Oryza sativa Mitochondrial ribosomal protein S11 (rps11)

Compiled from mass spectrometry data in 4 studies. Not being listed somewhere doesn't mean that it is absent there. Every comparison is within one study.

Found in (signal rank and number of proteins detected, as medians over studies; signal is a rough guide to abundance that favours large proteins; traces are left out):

  shoot (Oryza sativa with Rhizoctonia solani)  no. 1200 of 4300 (1 study)
  shoot  no. 1400 of 4300 (1 study)
  leaf  no. 1600 of 3700 (2 studies, 850 to 2400)
  seedling  no. 2100 of 4200 (1 study)

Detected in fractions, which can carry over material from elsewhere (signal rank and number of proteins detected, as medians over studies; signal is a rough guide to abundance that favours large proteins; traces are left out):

  shoot, extracellular vesicles (Oryza sativa with Rhizoctonia solani)  no. 950 of 3300 (1 study)